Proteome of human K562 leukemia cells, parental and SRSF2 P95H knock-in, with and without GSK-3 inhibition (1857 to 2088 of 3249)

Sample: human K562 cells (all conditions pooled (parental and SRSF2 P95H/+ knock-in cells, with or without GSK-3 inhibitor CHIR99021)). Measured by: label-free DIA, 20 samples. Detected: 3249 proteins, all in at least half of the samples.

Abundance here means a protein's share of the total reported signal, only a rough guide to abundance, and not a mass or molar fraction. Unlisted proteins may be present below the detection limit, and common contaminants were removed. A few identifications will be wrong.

{"Gene": "LIN7C", "Accession": "Q9NUP9", "Share (ppm)": 69, "Seen in": "20/20"}
{"Gene": "ITGA5", "Accession": "P08648", "Share (ppm)": 69, "Seen in": "20/20"}
{"Gene": "COPS3", "Accession": "Q9UNS2", "Share (ppm)": 69, "Seen in": "20/20"}
{"Gene": "RDH10", "Accession": "Q8IZV5", "Share (ppm)": 69, "Seen in": "20/20"}
{"Gene": "TAL1", "Accession": "P17542", "Share (ppm)": 69, "Seen in": "20/20"}
{"Gene": "SPOUT1", "Accession": "Q5T280", "Share (ppm)": 69, "Seen in": "20/20"}
{"Gene": "PDLIM4", "Accession": "P50479", "Share (ppm)": 69, "Seen in": "18/20"}
{"Gene": "GALK1", "Accession": "P51570", "Share (ppm)": 69, "Seen in": "20/20"}
{"Gene": "EXOSC7", "Accession": "Q15024", "Share (ppm)": 69, "Seen in": "20/20"}
{"Gene": "LDAH", "Accession": "Q9H6V9", "Share (ppm)": 69, "Seen in": "20/20"}
{"Gene": "NAA40", "Accession": "Q86UY6", "Share (ppm)": 68, "Seen in": "20/20"}
{"Gene": "ZCCHC8", "Accession": "Q6NZY4", "Share (ppm)": 68, "Seen in": "20/20"}
{"Gene": "MVD", "Accession": "P53602", "Share (ppm)": 68, "Seen in": "20/20"}
{"Gene": "BCAT1", "Accession": "P54687", "Share (ppm)": 68, "Seen in": "20/20"}
{"Gene": "MOCS2", "Accession": "O96007", "Share (ppm)": 68, "Seen in": "20/20"}
{"Gene": "SH3BGRL", "Accession": "O75368", "Share (ppm)": 68, "Seen in": "20/20"}
{"Gene": "IRF3", "Accession": "Q14653", "Share (ppm)": 68, "Seen in": "20/20"}
{"Gene": "EIF2AK2", "Accession": "P19525", "Share (ppm)": 68, "Seen in": "20/20"}
{"Gene": "DCTD", "Accession": "P32321", "Share (ppm)": 68, "Seen in": "18/20"}
{"Gene": "IFT25", "Accession": "Q9Y547", "Share (ppm)": 68, "Seen in": "20/20"}
{"Gene": "EEF1A2", "Accession": "Q05639", "Share (ppm)": 68, "Seen in": "20/20"}
{"Gene": "TPP2", "Accession": "P29144", "Share (ppm)": 68, "Seen in": "20/20"}
{"Gene": "PRKAR2A", "Accession": "P13861", "Share (ppm)": 68, "Seen in": "20/20"}
{"Gene": "GNL2", "Accession": "Q13823", "Share (ppm)": 68, "Seen in": "20/20"}
{"Gene": "TXNDC9", "Accession": "O14530", "Share (ppm)": 68, "Seen in": "20/20"}
{"Gene": "SEC22B", "Accession": "O75396", "Share (ppm)": 68, "Seen in": "20/20"}
{"Gene": "DIS3", "Accession": "Q9Y2L1", "Share (ppm)": 68, "Seen in": "20/20"}
{"Gene": "HTRA2", "Accession": "O43464", "Share (ppm)": 67, "Seen in": "20/20"}
{"Gene": "SEC63", "Accession": "Q9UGP8", "Share (ppm)": 67, "Seen in": "20/20"}
{"Gene": "GOLGA2", "Accession": "Q08379", "Share (ppm)": 67, "Seen in": "20/20"}
{"Gene": "PRRC2C", "Accession": "Q9Y520", "Share (ppm)": 67, "Seen in": "20/20"}
{"Gene": "HSD17B11", "Accession": "Q8NBQ5", "Share (ppm)": 67, "Seen in": "20/20"}
{"Gene": "NAE1", "Accession": "Q13564", "Share (ppm)": 67, "Seen in": "20/20"}
{"Gene": "POP1", "Accession": "Q99575", "Share (ppm)": 67, "Seen in": "20/20"}
{"Gene": "PRIM1", "Accession": "P49642", "Share (ppm)": 67, "Seen in": "20/20"}
{"Gene": "SARS2", "Accession": "Q9NP81", "Share (ppm)": 67, "Seen in": "20/20"}
{"Gene": "ARMC10", "Accession": "Q8N2F6", "Share (ppm)": 67, "Seen in": "20/20"}
{"Gene": "WASHC5", "Accession": "Q12768", "Share (ppm)": 67, "Seen in": "20/20"}
{"Gene": "KDM3B", "Accession": "Q7LBC6", "Share (ppm)": 67, "Seen in": "20/20"}
{"Gene": "CNOT3", "Accession": "O75175", "Share (ppm)": 66, "Seen in": "20/20"}
{"Gene": "TRIP6", "Accession": "Q15654", "Share (ppm)": 66, "Seen in": "20/20"}
{"Gene": "STXBP2", "Accession": "Q15833", "Share (ppm)": 66, "Seen in": "20/20"}
{"Gene": "KPNA1", "Accession": "P52294", "Share (ppm)": 66, "Seen in": "20/20"}
{"Gene": "ALDH1B1", "Accession": "P30837", "Share (ppm)": 66, "Seen in": "20/20"}
{"Gene": "CHML", "Accession": "P26374", "Share (ppm)": 66, "Seen in": "20/20"}
{"Gene": "ARHGDIB", "Accession": "P52566", "Share (ppm)": 66, "Seen in": "20/20"}
{"Gene": "SPC25", "Accession": "Q9HBM1", "Share (ppm)": 66, "Seen in": "20/20"}
{"Gene": "TRAPPC5", "Accession": "Q8IUR0", "Share (ppm)": 66, "Seen in": "20/20"}
{"Gene": "ORC5", "Accession": "O43913", "Share (ppm)": 66, "Seen in": "20/20"}
{"Gene": "DCPS", "Accession": "Q96C86", "Share (ppm)": 66, "Seen in": "20/20"}
{"Gene": "PPWD1", "Accession": "Q96BP3", "Share (ppm)": 66, "Seen in": "20/20"}
{"Gene": "HCCS", "Accession": "P53701", "Share (ppm)": 66, "Seen in": "20/20"}
{"Gene": "DSTN", "Accession": "P60981", "Share (ppm)": 66, "Seen in": "20/20"}
{"Gene": "IGBP1", "Accession": "P78318", "Share (ppm)": 66, "Seen in": "20/20"}
{"Gene": "TIMM10", "Accession": "P62072", "Share (ppm)": 66, "Seen in": "20/20"}
{"Gene": "SCP2", "Accession": "P22307", "Share (ppm)": 65, "Seen in": "20/20"}
{"Gene": "TMX3", "Accession": "Q96JJ7", "Share (ppm)": 65, "Seen in": "20/20"}
{"Gene": "CCNK", "Accession": "O75909", "Share (ppm)": 65, "Seen in": "20/20"}
{"Gene": "GTPBP1", "Accession": "O00178", "Share (ppm)": 65, "Seen in": "20/20"}
{"Gene": "RIDA", "Accession": "P52758", "Share (ppm)": 65, "Seen in": "20/20"}
{"Gene": "ATP2B1", "Accession": "P20020", "Share (ppm)": 65, "Seen in": "20/20"}
{"Gene": "AFDN", "Accession": "P55196", "Share (ppm)": 65, "Seen in": "20/20"}
{"Gene": "FHOD1", "Accession": "Q9Y613", "Share (ppm)": 65, "Seen in": "20/20"}
{"Gene": "USP11", "Accession": "P51784", "Share (ppm)": 65, "Seen in": "20/20"}
{"Gene": "XRCC1", "Accession": "P18887", "Share (ppm)": 65, "Seen in": "20/20"}
{"Gene": "SUCLG2", "Accession": "Q96I99", "Share (ppm)": 65, "Seen in": "20/20"}
{"Gene": "ROCK2", "Accession": "O75116", "Share (ppm)": 65, "Seen in": "20/20"}
{"Gene": "ADAM10", "Accession": "O14672", "Share (ppm)": 65, "Seen in": "20/20"}
{"Gene": "EMC8", "Accession": "O43402", "Share (ppm)": 65, "Seen in": "19/20"}
{"Gene": "STX7", "Accession": "O15400", "Share (ppm)": 65, "Seen in": "20/20"}
{"Gene": "RPL37", "Accession": "P61927", "Share (ppm)": 65, "Seen in": "20/20"}
{"Gene": "SLC29A1", "Accession": "Q99808", "Share (ppm)": 65, "Seen in": "20/20"}
{"Gene": "RUFY1", "Accession": "Q96T51", "Share (ppm)": 65, "Seen in": "20/20"}
{"Gene": "GHITM", "Accession": "Q9H3K2", "Share (ppm)": 65, "Seen in": "20/20"}
{"Gene": "MRPL18", "Accession": "Q9H0U6", "Share (ppm)": 65, "Seen in": "20/20"}
{"Gene": "SERPINB1", "Accession": "P30740", "Share (ppm)": 65, "Seen in": "20/20"}
{"Gene": "TUBG1", "Accession": "P23258", "Share (ppm)": 65, "Seen in": "20/20"}
{"Gene": "NELFA", "Accession": "Q9H3P2", "Share (ppm)": 65, "Seen in": "20/20"}
{"Gene": "TRAPPC1", "Accession": "Q9Y5R8", "Share (ppm)": 65, "Seen in": "20/20"}
{"Gene": "SNX5", "Accession": "Q9Y5X3", "Share (ppm)": 65, "Seen in": "20/20"}
{"Gene": "TRNT1", "Accession": "Q96Q11", "Share (ppm)": 64, "Seen in": "20/20"}
{"Gene": "CIAO1", "Accession": "O76071", "Share (ppm)": 64, "Seen in": "20/20"}
{"Gene": "NGDN", "Accession": "Q8NEJ9", "Share (ppm)": 64, "Seen in": "20/20"}
{"Gene": "UBE3A", "Accession": "Q05086", "Share (ppm)": 64, "Seen in": "20/20"}
{"Gene": "CCDC86", "Accession": "Q9H6F5", "Share (ppm)": 64, "Seen in": "20/20"}
{"Gene": "DPY30", "Accession": "Q9C005", "Share (ppm)": 64, "Seen in": "20/20"}
{"Gene": "SHTN1", "Accession": "A0MZ66", "Share (ppm)": 64, "Seen in": "20/20"}
{"Gene": "NCAPH", "Accession": "Q15003", "Share (ppm)": 64, "Seen in": "20/20"}
{"Gene": "FIP1L1", "Accession": "Q6UN15", "Share (ppm)": 64, "Seen in": "20/20"}
{"Gene": "GMFB", "Accession": "P60983", "Share (ppm)": 64, "Seen in": "20/20"}
{"Gene": "TP53BP1", "Accession": "Q12888", "Share (ppm)": 64, "Seen in": "20/20"}
{"Gene": "MAP4K4/MINK1/TNIK", "Accession": "O95819", "Share (ppm)": 64, "Seen in": "20/20"}
{"Gene": "YARS2", "Accession": "Q9Y2Z4", "Share (ppm)": 64, "Seen in": "20/20"}
{"Gene": "EXOC3", "Accession": "O60645", "Share (ppm)": 64, "Seen in": "20/20"}
{"Gene": "CDK13/CDK12", "Accession": "Q14004", "Share (ppm)": 64, "Seen in": "20/20"}
{"Gene": "SAAL1", "Accession": "Q96ER3", "Share (ppm)": 63, "Seen in": "20/20"}
{"Gene": "SMARCE1", "Accession": "Q969G3", "Share (ppm)": 63, "Seen in": "20/20"}
{"Gene": "BMP2K", "Accession": "Q9NSY1", "Share (ppm)": 63, "Seen in": "20/20"}
{"Gene": "TFIP11", "Accession": "Q9UBB9", "Share (ppm)": 63, "Seen in": "19/20"}
{"Gene": "NCBP2", "Accession": "P52298", "Share (ppm)": 63, "Seen in": "20/20"}
{"Gene": "FRG1", "Accession": "Q14331", "Share (ppm)": 63, "Seen in": "20/20"}
{"Gene": "NUP35", "Accession": "Q8NFH5", "Share (ppm)": 63, "Seen in": "20/20"}
{"Gene": "DNM2", "Accession": "P50570", "Share (ppm)": 63, "Seen in": "20/20"}
{"Gene": "MAGEA1", "Accession": "P43355", "Share (ppm)": 63, "Seen in": "20/20"}
{"Gene": "POLR1A", "Accession": "O95602", "Share (ppm)": 63, "Seen in": "20/20"}
{"Gene": "RBM42", "Accession": "Q9BTD8", "Share (ppm)": 63, "Seen in": "20/20"}
{"Gene": "UTP20", "Accession": "O75691", "Share (ppm)": 63, "Seen in": "20/20"}
{"Gene": "TEX10", "Accession": "Q9NXF1", "Share (ppm)": 63, "Seen in": "20/20"}
{"Gene": "FLOT2", "Accession": "Q14254", "Share (ppm)": 63, "Seen in": "20/20"}
{"Gene": "SEC62", "Accession": "Q99442", "Share (ppm)": 63, "Seen in": "20/20"}
{"Gene": "ADPRS", "Accession": "Q9NX46", "Share (ppm)": 63, "Seen in": "20/20"}
{"Gene": "DDX51", "Accession": "Q8N8A6", "Share (ppm)": 63, "Seen in": "20/20"}
{"Gene": "NOMO3/NOMO1/NOMO2", "Accession": "P69849", "Share (ppm)": 63, "Seen in": "20/20"}
{"Gene": "KIF4A", "Accession": "O95239", "Share (ppm)": 63, "Seen in": "20/20"}
{"Gene": "MRE11", "Accession": "P49959", "Share (ppm)": 62, "Seen in": "20/20"}
{"Gene": "ARAP1", "Accession": "Q96P48", "Share (ppm)": 62, "Seen in": "20/20"}
{"Gene": "KIF22", "Accession": "Q14807", "Share (ppm)": 62, "Seen in": "20/20"}
{"Gene": "KDM2A", "Accession": "Q9Y2K7", "Share (ppm)": 62, "Seen in": "20/20"}
{"Gene": "CDCA8", "Accession": "Q53HL2", "Share (ppm)": 62, "Seen in": "20/20"}
{"Gene": "PDXK", "Accession": "O00764", "Share (ppm)": 62, "Seen in": "20/20"}
{"Gene": "PRKAG1", "Accession": "P54619", "Share (ppm)": 62, "Seen in": "20/20"}
{"Gene": "CRTAP", "Accession": "O75718", "Share (ppm)": 62, "Seen in": "20/20"}
{"Gene": "RPA3", "Accession": "P35244", "Share (ppm)": 62, "Seen in": "20/20"}
{"Gene": "HEXA", "Accession": "P06865", "Share (ppm)": 62, "Seen in": "20/20"}
{"Gene": "TUBGCP2", "Accession": "Q9BSJ2", "Share (ppm)": 62, "Seen in": "20/20"}
{"Gene": "GMPR", "Accession": "P36959", "Share (ppm)": 61, "Seen in": "20/20"}
{"Gene": "SF3B4", "Accession": "Q15427", "Share (ppm)": 61, "Seen in": "20/20"}
{"Gene": "MAGEB1", "Accession": "P43366", "Share (ppm)": 61, "Seen in": "20/20"}
{"Gene": "TBL2", "Accession": "Q9Y4P3", "Share (ppm)": 61, "Seen in": "20/20"}
{"Gene": "PRRC2A", "Accession": "P48634", "Share (ppm)": 61, "Seen in": "20/20"}
{"Gene": "CPNE1", "Accession": "Q99829", "Share (ppm)": 61, "Seen in": "20/20"}
{"Gene": "UBE2S", "Accession": "Q16763", "Share (ppm)": 61, "Seen in": "20/20"}
{"Gene": "BCAS2", "Accession": "O75934", "Share (ppm)": 61, "Seen in": "20/20"}
{"Gene": "NUDCD2", "Accession": "Q8WVJ2", "Share (ppm)": 61, "Seen in": "20/20"}
{"Gene": "LAMTOR1", "Accession": "Q6IAA8", "Share (ppm)": 61, "Seen in": "20/20"}
{"Gene": "DHPS", "Accession": "P49366", "Share (ppm)": 61, "Seen in": "20/20"}
{"Gene": "TRIM25", "Accession": "Q14258", "Share (ppm)": 61, "Seen in": "20/20"}
{"Gene": "DHX38", "Accession": "Q92620", "Share (ppm)": 61, "Seen in": "20/20"}
{"Gene": "ADD2", "Accession": "P35612", "Share (ppm)": 61, "Seen in": "20/20"}
{"Gene": "DNAJC10", "Accession": "Q8IXB1", "Share (ppm)": 60, "Seen in": "20/20"}
{"Gene": "GIGYF2", "Accession": "Q6Y7W6", "Share (ppm)": 60, "Seen in": "20/20"}
{"Gene": "AQR", "Accession": "O60306", "Share (ppm)": 60, "Seen in": "20/20"}
{"Gene": "PATL1", "Accession": "Q86TB9", "Share (ppm)": 60, "Seen in": "18/20"}
{"Gene": "POM121C", "Accession": "A8CG34", "Share (ppm)": 60, "Seen in": "20/20"}
{"Gene": "ABCD3", "Accession": "P28288", "Share (ppm)": 60, "Seen in": "20/20"}
{"Gene": "SATB2", "Accession": "Q9UPW6", "Share (ppm)": 60, "Seen in": "20/20"}
{"Gene": "MRPL19", "Accession": "P49406", "Share (ppm)": 60, "Seen in": "20/20"}
{"Gene": "YTHDF2", "Accession": "Q9Y5A9", "Share (ppm)": 60, "Seen in": "20/20"}
{"Gene": "DPH2", "Accession": "Q9BQC3", "Share (ppm)": 60, "Seen in": "20/20"}
{"Gene": "TTF2", "Accession": "Q9UNY4", "Share (ppm)": 60, "Seen in": "20/20"}
{"Gene": "NUB1", "Accession": "Q9Y5A7", "Share (ppm)": 60, "Seen in": "20/20"}
{"Gene": "YKT6", "Accession": "O15498", "Share (ppm)": 59, "Seen in": "20/20"}
{"Gene": "PNPO", "Accession": "Q9NVS9", "Share (ppm)": 59, "Seen in": "19/20"}
{"Gene": "PFDN4", "Accession": "Q9NQP4", "Share (ppm)": 59, "Seen in": "20/20"}
{"Gene": "MRI1", "Accession": "Q9BV20", "Share (ppm)": 59, "Seen in": "20/20"}
{"Gene": "INTS11", "Accession": "Q5TA45", "Share (ppm)": 59, "Seen in": "20/20"}
{"Gene": "NUP50", "Accession": "Q9UKX7", "Share (ppm)": 59, "Seen in": "20/20"}
{"Gene": "HCLS1", "Accession": "P14317", "Share (ppm)": 59, "Seen in": "20/20"}
{"Gene": "TMX4", "Accession": "Q9H1E5", "Share (ppm)": 59, "Seen in": "20/20"}
{"Gene": "USP47", "Accession": "Q96K76", "Share (ppm)": 59, "Seen in": "20/20"}
{"Gene": "FXR1", "Accession": "P51114", "Share (ppm)": 59, "Seen in": "20/20"}
{"Gene": "SNX6", "Accession": "Q9UNH7", "Share (ppm)": 59, "Seen in": "20/20"}
{"Gene": "RABEPK", "Accession": "Q7Z6M1", "Share (ppm)": 59, "Seen in": "20/20"}
{"Gene": "ARFGAP2", "Accession": "Q8N6H7", "Share (ppm)": 59, "Seen in": "20/20"}
{"Gene": "ATOX1", "Accession": "O00244", "Share (ppm)": 59, "Seen in": "20/20"}
{"Gene": "POLRMT", "Accession": "O00411", "Share (ppm)": 59, "Seen in": "20/20"}
{"Gene": "CTR9", "Accession": "Q6PD62", "Share (ppm)": 59, "Seen in": "20/20"}
{"Gene": "ICAM1", "Accession": "P05362", "Share (ppm)": 58, "Seen in": "20/20"}
{"Gene": "ZC3HC1", "Accession": "Q86WB0", "Share (ppm)": 58, "Seen in": "20/20"}
{"Gene": "TMUB1", "Accession": "Q9BVT8", "Share (ppm)": 58, "Seen in": "20/20"}
{"Gene": "FIS1", "Accession": "Q9Y3D6", "Share (ppm)": 58, "Seen in": "20/20"}
{"Gene": "MAP1B", "Accession": "P46821", "Share (ppm)": 58, "Seen in": "16/20"}
{"Gene": "UBL4A", "Accession": "P11441", "Share (ppm)": 58, "Seen in": "20/20"}
{"Gene": "AARSD1", "Accession": "Q9BTE6", "Share (ppm)": 58, "Seen in": "20/20"}
{"Gene": "LMAN1", "Accession": "P49257", "Share (ppm)": 58, "Seen in": "20/20"}
{"Gene": "PRP4K", "Accession": "Q13523", "Share (ppm)": 57, "Seen in": "20/20"}
{"Gene": "DDX24", "Accession": "Q9GZR7", "Share (ppm)": 57, "Seen in": "20/20"}
{"Gene": "CIAO2A", "Accession": "Q9H5X1", "Share (ppm)": 57, "Seen in": "20/20"}
{"Gene": "STX12", "Accession": "Q86Y82", "Share (ppm)": 57, "Seen in": "20/20"}
{"Gene": "CLP1", "Accession": "Q92989", "Share (ppm)": 57, "Seen in": "20/20"}
{"Gene": "STX4", "Accession": "Q12846", "Share (ppm)": 57, "Seen in": "20/20"}
{"Gene": "EMC7", "Accession": "Q9NPA0", "Share (ppm)": 57, "Seen in": "20/20"}
{"Gene": "ZNF326", "Accession": "Q5BKZ1", "Share (ppm)": 57, "Seen in": "20/20"}
{"Gene": "VAMP7", "Accession": "P51809", "Share (ppm)": 57, "Seen in": "20/20"}
{"Gene": "NARS2", "Accession": "Q96I59", "Share (ppm)": 57, "Seen in": "20/20"}
{"Gene": "POLR2I", "Accession": "P36954", "Share (ppm)": 57, "Seen in": "20/20"}
{"Gene": "PYGB", "Accession": "P11216", "Share (ppm)": 57, "Seen in": "20/20"}
{"Gene": "RPS19BP1", "Accession": "Q86WX3", "Share (ppm)": 57, "Seen in": "20/20"}
{"Gene": "LSM2", "Accession": "Q9Y333", "Share (ppm)": 57, "Seen in": "20/20"}
{"Gene": "UHRF1", "Accession": "Q96T88", "Share (ppm)": 57, "Seen in": "20/20"}
{"Gene": "KIDINS220", "Accession": "Q9ULH0", "Share (ppm)": 57, "Seen in": "20/20"}
{"Gene": "BID", "Accession": "P55957", "Share (ppm)": 56, "Seen in": "20/20"}
{"Gene": "CTNNB1", "Accession": "P35222", "Share (ppm)": 56, "Seen in": "10/20"}
{"Gene": "ELAC2", "Accession": "Q9BQ52", "Share (ppm)": 56, "Seen in": "20/20"}
{"Gene": "ABCB7", "Accession": "O75027", "Share (ppm)": 56, "Seen in": "20/20"}
{"Gene": "LIMS1", "Accession": "P48059", "Share (ppm)": 56, "Seen in": "20/20"}
{"Gene": "MTA1", "Accession": "Q13330", "Share (ppm)": 56, "Seen in": "20/20"}
{"Gene": "DHX16", "Accession": "O60231", "Share (ppm)": 56, "Seen in": "20/20"}
{"Gene": "TRPV2", "Accession": "Q9Y5S1", "Share (ppm)": 56, "Seen in": "20/20"}
{"Gene": "WDR46", "Accession": "O15213", "Share (ppm)": 56, "Seen in": "20/20"}
{"Gene": "OXCT1", "Accession": "P55809", "Share (ppm)": 56, "Seen in": "20/20"}
{"Gene": "NAPRT", "Accession": "Q6XQN6", "Share (ppm)": 56, "Seen in": "20/20"}
{"Gene": "ADRM1", "Accession": "Q16186", "Share (ppm)": 56, "Seen in": "20/20"}
{"Gene": "ARMC1", "Accession": "Q9NVT9", "Share (ppm)": 56, "Seen in": "20/20"}
{"Gene": "CLINT1", "Accession": "Q14677", "Share (ppm)": 56, "Seen in": "20/20"}
{"Gene": "GSK3A", "Accession": "P49840", "Share (ppm)": 56, "Seen in": "20/20"}
{"Gene": "STRN", "Accession": "O43815", "Share (ppm)": 56, "Seen in": "20/20"}
{"Gene": "PPP1R14B", "Accession": "Q96C90", "Share (ppm)": 56, "Seen in": "20/20"}
{"Gene": "UGGT1", "Accession": "Q9NYU2", "Share (ppm)": 55, "Seen in": "20/20"}
{"Gene": "CEP43", "Accession": "O95684", "Share (ppm)": 55, "Seen in": "20/20"}
{"Gene": "NUP62", "Accession": "P37198", "Share (ppm)": 55, "Seen in": "20/20"}
{"Gene": "PUM1", "Accession": "Q14671", "Share (ppm)": 55, "Seen in": "20/20"}
{"Gene": "CTU1", "Accession": "Q7Z7A3", "Share (ppm)": 55, "Seen in": "20/20"}
{"Gene": "TSFM", "Accession": "P43897", "Share (ppm)": 55, "Seen in": "20/20"}
{"Gene": "PNISR", "Accession": "Q8TF01", "Share (ppm)": 55, "Seen in": "20/20"}
{"Gene": "WDR5", "Accession": "P61964", "Share (ppm)": 55, "Seen in": "20/20"}
{"Gene": "TSNAX", "Accession": "Q99598", "Share (ppm)": 55, "Seen in": "20/20"}
{"Gene": "G3BP2", "Accession": "Q9UN86", "Share (ppm)": 55, "Seen in": "20/20"}
{"Gene": "HSDL2", "Accession": "Q6YN16", "Share (ppm)": 55, "Seen in": "20/20"}
{"Gene": "ATL2", "Accession": "Q8NHH9", "Share (ppm)": 55, "Seen in": "20/20"}
{"Gene": "GLYR1", "Accession": "Q49A26", "Share (ppm)": 55, "Seen in": "20/20"}
{"Gene": "MAGED2", "Accession": "Q9UNF1", "Share (ppm)": 55, "Seen in": "20/20"}
{"Gene": "TIMM9", "Accession": "Q9Y5J7", "Share (ppm)": 55, "Seen in": "20/20"}
{"Gene": "GTF2F1", "Accession": "P35269", "Share (ppm)": 55, "Seen in": "20/20"}
{"Gene": "SLC25A17", "Accession": "O43808", "Share (ppm)": 55, "Seen in": "20/20"}
{"Gene": "UBE2T", "Accession": "Q9NPD8", "Share (ppm)": 55, "Seen in": "20/20"}
{"Gene": "WDR6", "Accession": "Q9NNW5", "Share (ppm)": 55, "Seen in": "20/20"}
{"Gene": "CLASP2", "Accession": "O75122", "Share (ppm)": 55, "Seen in": "20/20"}
{"Gene": "WDR26", "Accession": "Q9H7D7", "Share (ppm)": 54, "Seen in": "20/20"}
{"Gene": "EPB41L2", "Accession": "O43491", "Share (ppm)": 54, "Seen in": "20/20"}
{"Gene": "STXBP3", "Accession": "O00186", "Share (ppm)": 54, "Seen in": "20/20"}
{"Gene": "PTCD1", "Accession": "O75127", "Share (ppm)": 54, "Seen in": "20/20"}